# B2R9T9 (cDNA, FLJ94551) in Homo sapiens

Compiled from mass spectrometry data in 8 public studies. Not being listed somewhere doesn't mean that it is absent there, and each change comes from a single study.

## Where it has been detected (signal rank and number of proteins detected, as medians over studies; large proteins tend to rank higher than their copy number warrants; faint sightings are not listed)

• gingival fibroblasts (Homo sapiens with Human alphaherpesvirus 1) — no. 250 of 5200 (1 study)
• hTERT-BJ-5ta fibroblasts — no. 520 of 2300 (1 study)
• coronary artery smooth muscle cells — no. 1300 of 3600 (2 studies)
• craniopharyngioma — no. 1600 of 5300 (1 study)
• T2 cells — no. 2400 of 4700 (1 study)
• blood platelets — no. 2400 of 4100 (1 study)

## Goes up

• surface proteins of human monocyte-derived macrophages differentiated in culture from CD14+ blood monocytes; interferon gamma (M1 polarisation) vs M-CSF-only control: 4× (n=2)